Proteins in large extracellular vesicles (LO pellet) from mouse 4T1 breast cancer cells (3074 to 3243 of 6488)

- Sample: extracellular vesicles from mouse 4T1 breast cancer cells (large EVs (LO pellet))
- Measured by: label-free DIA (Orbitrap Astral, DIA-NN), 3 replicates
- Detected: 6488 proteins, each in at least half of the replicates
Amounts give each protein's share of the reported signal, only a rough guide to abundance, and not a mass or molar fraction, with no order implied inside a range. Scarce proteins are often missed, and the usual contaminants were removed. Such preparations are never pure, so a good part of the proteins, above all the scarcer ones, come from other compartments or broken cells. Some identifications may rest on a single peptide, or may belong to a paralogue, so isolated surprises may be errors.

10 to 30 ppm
Acyl-CoA-binding domain-containing protein 6 (Acbd6) [Q9D061]: annotated in: cytoplasm and nucleus; Disintegrin and metalloproteinase domain-containing protein 15 (Adam15) [O88839]: annotated in: endomembrane system and cell junction; Adenylate cyclase type 6 (Adcy6) [Q01341]: annotated in: cell membrane and cell projection; ADP-ribosylhydrolase ARH1 (Adprh) [P54923]; Arf-GAP domain and FG repeat-containing protein 1 (Agfg1) [Q8K2K6]: annotated in: nucleus and cytoplasmic vesicle; Putative adenosylhomocysteinase 3 (Ahcyl2) [Q68FL4]: annotated in: cytoplasm and microsome; Alpha-1,2-mannosyltransferase ALG9 (Alg9) [Q8VDI9]: annotated in: endoplasmic reticulum; DNA dC->dU-editing enzyme APOBEC-3 (Apobec3) [Q99J72]: annotated in: cytoplasm; ADP-ribosylation factor 2 (Arf2) [Q8BSL7]: annotated in: Golgi; ADP-ribosylation factor-like protein 6 (Arl6) [O88848]: annotated in: cell projection and cilium membrane; Bcl-2-associated transcription factor 1 (Bclaf1) [Q8K019]: annotated in: cytoplasm and nucleus; Biogenesis of lysosome-related organelles complex 1 subunit 1 (Bloc1s1) [O55102]: annotated in: mitochondrion and cytoplasm; Biogenesis of lysosome-related organelles complex 1 subunit 6 (Bloc1s6) [Q9R0C0]: annotated in: cytoplasm and membrane; BolA-like protein 1 (Bola1) [Q9D8S9]: annotated in: mitochondrion; Lys-63-specific deubiquitinase BRCC36 (Brcc3) [P46737]: annotated in: nucleus and cytoplasm; Glycoprotein-N-acetylgalactosamine 3-beta-galactosyltransferase 1 (C1galt1) [Q9JJ06]: annotated in: membrane; Complement C4-B (C4b) [P01029]: annotated in: secreted and cell surface; Carbonic anhydrase 12 (Ca12) [Q8CI85]: annotated in: membrane and cell membrane.
Voltage-dependent L-type calcium channel subunit alpha-1C (Cacna1c) [Q01815]: annotated in: cell membrane and sarcolemma; Probable cysteine--tRNA ligase, mitochondrial (Cars2) [Q8BYM8]: annotated in: mitochondrion; Tumor necrosis factor receptor superfamily member 5 (Cd40) [P27512]: annotated in: cell membrane and secreted; Cyclin-dependent kinase 4 inhibitor C (Cdkn2c) [Q60772]; Cysteine and histidine-rich domain-containing protein 1 (Chordc1) [Q9D1P4]; Conserved oligomeric Golgi complex subunit 5 (Cog5) [Q8C0L8]: annotated in: cytoplasm and cytosol; Cleavage stimulation factor subunit 2 (Cstf2) [Q8BIQ5]: annotated in: nucleus; CTD small phosphatase-like protein (Ctdspl) [P58465]: annotated in: nucleus; NADH-cytochrome b5 reductase 1 (Cyb5r1) [Q9DB73]: annotated in: membrane; Disabled homolog 2-interacting protein (Dab2ip) [Q3UHC7]: annotated in: cytoplasm and cell membrane; Triacylglycerol hydrolase DDHD2 (Ddhd2) [Q80Y98]: annotated in: cytoplasm and cytosol; Protein DDI1 homolog 2 (Ddi2) [A2ADY9]: annotated in: cytoplasm and cytosol; DENN domain-containing protein 1A (Dennd1a) [Q8K382]: annotated in: cytoplasmic vesicle and clathrin-coated vesicle membrane; Derlin-2 (Derl2) [Q8BNI4]: annotated in: endoplasmic reticulum; Dihydrofolate reductase (Dhfr) [P00375]: annotated in: mitochondrion and cytoplasm; Dehydrogenase/reductase SDR family member 13 (Dhrs13) [Q5SS80]: annotated in: secreted; Dystrophin (Dmd) [P11531]: annotated in: cell membrane and sarcolemma; DNA (cytosine-5)-methyltransferase 1 (Dnmt1) [P13864]: annotated in: nucleus and cytoplasm.
5-hydroxymethyl-dUMP N-hydrolase (Dnph1) [Q80VJ3]: annotated in: cytoplasm and nucleus; Thymidylate kinase (Dtymk) [P97930]; Dual specificity tyrosine-phosphorylation-regulated kinase 1A (Dyrk1a) [Q61214]: annotated in: nucleus; Transcription factor E2F4 (E2f4) [Q8R0K9]: annotated in: nucleus; Enoyl-CoA hydratase domain-containing protein 3, mitochondrial (Echdc3) [Q9D7J9]: annotated in: mitochondrion; Endothelial differentiation-related factor 1 (Edf1) [Q9JMG1]: annotated in: cytoplasm and nucleus; Zinc phosphodiesterase ELAC protein 2 (Elac2) [Q80Y81]: annotated in: mitochondrion and nucleus; Elongator complex protein 4 (Elp4) [Q9ER73]: annotated in: cytoplasm and nucleus; ER membrane protein complex subunit 10 (Emc10) [Q3TAS6]: annotated in: secreted and endoplasmic reticulum; Ribosomal RNA small subunit methyltransferase NEP1 (Emg1) [O35130]: annotated in: nucleus and nucleolus; Endoplasmic reticulum-Golgi intermediate compartment protein 2 (Ergic2) [Q9CR89]: annotated in: endoplasmic reticulum and Golgi; Epithelial splicing regulatory protein 1 (Esrp1) [Q3US41]: annotated in: nucleus; Protein FAM171A2 (Fam171a2) [A2A699]: annotated in: membrane; FERM, ARHGEF and pleckstrin domain-containing protein 2 (Farp2) [Q91VS8]; Protocadherin Fat 3 (Fat3) [Q8BNA6]: annotated in: membrane; F-box only protein 22 (Fbxo22) [Q78JE5]: annotated in: cytoplasm and myofibril; FH1/FH2 domain-containing protein 1 (Fhod1) [Q6P9Q4]: annotated in: cytoplasm and cytosol; Vascular endothelial growth factor receptor 1 (Flt1) [P35969]: annotated in: cell membrane and endosome.
Choline/ethanolamine transporter FLVCR1 (Flvcr1) [B2RXV4]: annotated in: cell membrane and mitochondrion; Ras GTPase-activating protein-binding protein 2 (G3bp2) [P97379]: annotated in: cytoplasm and stress granule; Glucose-induced degradation protein 8 homolog (Gid8) [Q9D7M1]: annotated in: cytoplasm and nucleus; GTP-binding protein 4 (Gtpbp4) [Q99ME9]: annotated in: nucleus and nucleolus; Protein Hikeshi (Hikeshi) [Q9DD02]: annotated in: cytoplasm and cytosol; Protein HTATIP2 (Htatip2) [Q9Z2G9]: annotated in: cytoplasm; Insulin-like growth factor 2 mRNA-binding protein 1 (Igf2bp1) [O88477]: annotated in: nucleus and cytoplasm; Inverted formin-2 (Inf2) [Q0GNC1]: annotated in: cytoplasm and perinuclear region; Integrator complex subunit 13 (IntS13) [Q8QZV7]: annotated in: nucleus and cytoplasm; KIF-binding protein (Kifbp) [Q6ZPU9]: annotated in: cytoplasm and cytoskeleton; Kinetochore-associated protein 1 (Kntc1) [Q8C3Y4]: annotated in: cytoplasm and nucleus; Lysosomal-associated transmembrane protein 4A (Laptm4a) [Q60961]: annotated in: endomembrane system and cell membrane; Galectin-8 (Lgals8) [Q9JL15]: annotated in: cytoplasmic vesicle and cytoplasm; Leucine-rich repeat and calponin homology domain-containing protein 4 (Lrch4) [Q921G6]: annotated in: cell membrane; Leucine-rich repeat-containing protein 1 (Lrrc1) [Q80VQ1]: annotated in: cytoplasm and membrane; Latent-transforming growth factor beta-binding protein 4 (Ltbp4) [Q8K4G1]: annotated in: secreted and extracellular space; Leucine zipper protein 1 (Luzp1) [Q8R4U7]: annotated in: cytoplasm and cytoskeleton; Melanoma-associated antigen D1 (Maged1) [Q9QYH6]: annotated in: nucleus and cytoplasm.
Membrane-associated guanylate kinase, WW and PDZ domain-containing protein 1 (Magi1) [Q6RHR9]: annotated in: cytoplasm and cell membrane; Methylcrotonoyl-CoA carboxylase beta chain, mitochondrial (Mccc2) [Q3ULD5]: annotated in: mitochondrion; Mini-chromosome maintenance complex-binding protein (Mcmbp) [Q8R3C0]: annotated in: nucleus; NAD-dependent malic enzyme, mitochondrial (Me2) [Q99KE1]: annotated in: mitochondrion; Enoyl-[acyl-carrier-protein] reductase, mitochondrial (Mecr) [Q9DCS3]: annotated in: mitochondrion; E3 ubiquitin-protein ligase MGRN1 (Mgrn1) [Q9D074]: annotated in: early endosome and cytoplasm; Melanoma inhibitory activity protein 2 (Mia2) [Q91ZV0]: annotated in: endoplasmic reticulum; MICAL-like protein 1 (Micall1) [Q8BGT6]: annotated in: recycling endosome membrane and late endosome membrane; Matrix metalloproteinase-15 (Mmp15) [O54732]: annotated in: membrane; Large ribosomal subunit protein mL39 (Mrpl39) [Q9JKF7]: annotated in: mitochondrion; mRNA turnover protein 4 homolog (Mrto4) [Q9D0I8]: annotated in: nucleus and nucleolus; Myotubularin-related protein 10 (Mtmr10) [Q7TPM9]; Diphosphomevalonate decarboxylase (Mvd) [Q99JF5]: annotated in: cytoplasm; N-alpha-acetyltransferase 20 (Naa20) [P61600]: annotated in: cytoplasm and nucleus; NADH dehydrogenase [ubiquinone] 1 alpha subcomplex subunit 9, mitochondrial (Ndufa9) [Q9DC69]: annotated in: mitochondrion; NADH dehydrogenase [ubiquinone] iron-sulfur protein 4, mitochondrial (Ndufs4) [Q9CXZ1]: annotated in: mitochondrion; NFU1 iron-sulfur cluster scaffold homolog, mitochondrial (Nfu1) [Q9QZ23]: annotated in: mitochondrion and cytoplasm; NHL repeat-containing protein 3 (Nhlrc3) [Q8CCH2].
NEDD8 ultimate buster 1 (Nub1) [P54729]: annotated in: nucleus; Nuclear pore complex protein Nup54 (Nup54) [Q8BTS4]: annotated in: nucleus and nuclear pore complex; Nucleoredoxin (Nxn) [P97346]: annotated in: cytoplasm and cytosol; 2'-5'-oligoadenylate synthase 2 (Oas2) [E9Q9A9]: annotated in: cytoplasm and perinuclear region; Protein OS-9 (Os9) [Q8K2C7]: annotated in: endoplasmic reticulum; P2X purinoceptor 4 (P2rx4) [Q9JJX6]: annotated in: cell membrane and lysosome; Paladin (Pald1) [P70261]: annotated in: cytoplasm and cytosol; Poly(A) polymerase alpha (Papola) [Q61183]: annotated in: nucleus; Propionyl-CoA carboxylase alpha chain, mitochondrial (Pcca) [Q91ZA3]: annotated in: mitochondrion; Pyruvate dehydrogenase protein X component, mitochondrial (Pdhx) [Q8BKZ9]: annotated in: mitochondrion; [Pyruvate dehydrogenase (acetyl-transferring)] kinase isozyme 1, mitochondrial (Pdk1) [Q8BFP9]: annotated in: mitochondrion; Sister chromatid cohesion protein PDS5 homolog B (Pds5b) [Q4VA53]: annotated in: nucleus; Prefoldin subunit 5 (Pfdn5) [Q9WU28]: annotated in: nucleus; 6-phosphofructo-2-kinase/fructose-2,6-bisphosphatase 2 (Pfkfb2) [P70265]; Phosphatidylinositol-binding clathrin assembly protein (Picalm) [Q7M6Y3]: annotated in: cell membrane and membrane; Serine/threonine-protein kinase PLK1 (Plk1) [Q07832]: annotated in: nucleus and chromosome; Protein PML (Pml) [Q60953]: annotated in: nucleus and nucleoplasm; DNA polymerase delta subunit 2 (Pold2) [O35654]: annotated in: nucleus.
Peptidyl-prolyl cis-trans isomerase H (Ppih) [Q9D868]: annotated in: nucleus and cytoplasm; Peptidyl-prolyl cis-trans isomerase-like 1 (Ppil1) [Q9D0W5]: annotated in: nucleus; Protein phosphatase 1F (Ppm1f) [Q8CGA0]; 5'-AMP-activated protein kinase subunit gamma-2 (Prkag2) [Q91WG5]; U4/U6 small nuclear ribonucleoprotein Prp31 (Prpf31) [Q8CCF0]: annotated in: nucleus and cajal body; PX domain-containing protein kinase-like protein (Pxk) [Q8BX57]: annotated in: cytoplasm and cell membrane; KH domain-containing RNA-binding protein QKI (Qki) [Q9QYS9]: annotated in: cytoplasm and nucleus; Rab-like protein 6 (Rabl6) [Q5U3K5]: annotated in: nucleus and cytoplasm; RNA-binding protein 25 (Rbm25) [B2RY56]: annotated in: nucleus and cytoplasm; Retinol dehydrogenase 14 (Rdh14) [Q9ERI6]; Reticulophagy regulator 2 (Retreg2) [Q6NS82]: annotated in: endoplasmic reticulum; Replication factor C subunit 3 (Rfc3) [Q8R323]: annotated in: nucleus; Ribosomal protein S6 kinase beta-1 (Rps6kb1) [Q8BSK8]: annotated in: cytoplasm and synapse; RING finger and SPRY domain-containing protein 1 (Rspry1) [Q8BVR6]: annotated in: secreted; Succinate dehydrogenase [ubiquinone] cytochrome b small subunit, mitochondrial (Sdhd) [Q9CXV1]: annotated in: mitochondrion; Nucleoporin SEH1 (Seh1l) [Q8R2U0]: annotated in: chromosome and centromere; Endophilin-B1 (Sh3glb1) [Q9JK48]: annotated in: cytoplasm and Golgi; Tyrosine-protein phosphatase non-receptor type substrate 1 (Sirpa) [P97797]: annotated in: membrane.
NAD-dependent protein deacetylase sirtuin-2 (Sirt2) [Q8VDQ8]: annotated in: nucleus and cytoplasm; Sodium-dependent phosphate transporter 2 (Slc20a2) [Q80UP8]: annotated in: cell membrane and apical cell membrane; Anion exchange protein 2 (Slc4a2) [P13808]: annotated in: apical cell membrane and basolateral cell membrane; SWI/SNF-related matrix-associated actin-dependent regulator of chromatin subfamily D member 2 (Smarcd2) [Q99JR8]: annotated in: nucleus; Sphingomyelin phosphodiesterase 4 (Smpd4) [Q6ZPR5]: annotated in: endoplasmic reticulum and Golgi; WD40 repeat-containing protein SMU1 (Smu1) [Q3UKJ7]: annotated in: cytoplasm and nucleus; Spindlin-1 (Spin1) [Q61142]: annotated in: nucleus and cytoplasm; Serine/arginine-rich splicing factor 10 (Srsf10) [Q9R0U0]: annotated in: nucleus; Serine/threonine-protein kinase 38 (Stk38) [Q91VJ4]: annotated in: nucleus and cytoplasm; STE20/SPS1-related proline-alanine-rich protein kinase (Stk39) [Q9Z1W9]: annotated in: cytoplasm and nucleus; Synaptojanin-2-binding protein (Synj2bp) [Q9D6K5]: annotated in: mitochondrion and cytoplasm; tRNA (guanosine(18)-2'-O)-methyltransferase TARBP1 (Tarbp1) [E9Q368]; Deoxyribonuclease TATDN1 (Tatdn1) [Q6P8M1]: annotated in: nucleus; FAST kinase domain-containing protein 4 (Tbrg4) [Q91YM4]: annotated in: mitochondrion; Teneurin-4 (Tenm4) [Q3UHK6]: annotated in: cell membrane and cell projection; Telomerase protein component 1 (Tep1) [P97499]: annotated in: nucleus and chromosome; Protein THEMIS (Themis) [Q8BGW0]: annotated in: cytoplasm and nucleus; Transmembrane emp24 domain-containing protein 2 (Tmed2) [Q9R0Q3]: annotated in: cytoplasmic vesicle membrane and cytoplasmic vesicle.
Transmembrane emp24 domain-containing protein 3 (Tmed3) [Q78IS1]: annotated in: endoplasmic reticulum and Golgi; Transmembrane protein 126A (Tmem126a) [Q9D8Y1]: annotated in: mitochondrion; Transmembrane protein 19 (Tmem19) [Q91W52]: annotated in: membrane; Transmembrane protein 222 (Tmem222) [Q8BVA2]: annotated in: membrane and cell projection; Dolichyl-diphosphooligosaccharide--protein glycosyltransferase subunit TMEM258 (Tmem258) [P61166]: annotated in: membrane and endoplasmic reticulum; Torsin-1A-interacting protein 2 (Tor1aip2) [Q8BYU6]: annotated in: endoplasmic reticulum and nucleus; Tumor necrosis factor receptor type 1-associated DEATH domain protein (Tradd) [Q3U0V2]: annotated in: nucleus and cytoplasm; TNF receptor-associated factor 2 (Traf2) [P39429]: annotated in: cytoplasm; Trafficking protein particle complex subunit 2-like protein (Trappc2l) [Q9JME7]: annotated in: cytoplasm and perinuclear region; Thyroid receptor-interacting protein 6 (Trip6) [Q9Z1Y4]: annotated in: cytoplasm and cytoskeleton; tRNA (uracil-5-)-methyltransferase homolog A (Trmt2a) [Q8BNV1]: annotated in: cytoplasm and cytosol; Tetraspanin-15 (Tspan15) [F7BWT7]: annotated in: cell membrane and late endosome membrane; Ubiquitin-conjugating enzyme E2 R2 (Ube2r2) [Q6ZWZ2]; Uridine phosphorylase 1 (Upp1) [P52624]; Uracil phosphoribosyltransferase homolog (Uprt) [B1AVZ0]: annotated in: cytoplasm and nucleus; Ubiquitin carboxyl-terminal hydrolase 25 (Usp25) [P57080]: annotated in: cytoplasm and nucleus; Ubiquitin carboxyl-terminal hydrolase 4 (Usp4) [P35123]: annotated in: cytoplasm and nucleus; Vesicle-associated membrane protein 7 (Vamp7) [P70280]: annotated in: cytoplasmic vesicle and secretory vesicle membrane.
Vacuolar protein sorting-associated protein 16 homolog (Vps16) [Q920Q4]: annotated in: late endosome membrane and lysosome; Vacuolar protein sorting-associated protein 26C (Vps26c) [O35075]: annotated in: endosome; Vacuolar protein sorting-associated protein 28 homolog (Vps28) [Q9D1C8]: annotated in: cell membrane and late endosome membrane; WD repeat-containing protein 20 (Wdr20) [Q9D5R2]: annotated in: cytoplasm and nucleus; WAS/WASL-interacting protein family member 1 (Wipf1) [Q8K1I7]: annotated in: cytoplasmic vesicle and cytoplasm; X-ray repair cross-complementing protein 6 (Xrcc6) [P23475]: annotated in: nucleus and chromosome; Protein YIPF1 (Yipf1) [Q91VU1]: annotated in: Golgi and late endosome membrane; Zinc finger ZZ-type and EF-hand domain-containing protein 1 (Zzef1) [Q5SSH7].